UDP-4-amino-4-deoxy-L-arabinose--oxoglutarate aminotransferase (arnB) in Yersinia pestis

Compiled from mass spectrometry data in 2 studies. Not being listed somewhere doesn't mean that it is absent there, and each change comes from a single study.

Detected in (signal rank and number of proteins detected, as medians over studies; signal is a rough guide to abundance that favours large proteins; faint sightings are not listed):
- cultured cells: rank 99 of 1600 (1 study)
- flea proventriculus (Yersinia pestis with Xenopsylla cheopis): rank 260 of 1300 (1 study)

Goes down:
- hdfR deletion vs wild type, grown at 37 °C — Yersinia pestis KIM10+ grown in LB broth at 37 °C to mid-exponential phase — 1.7× (n=5)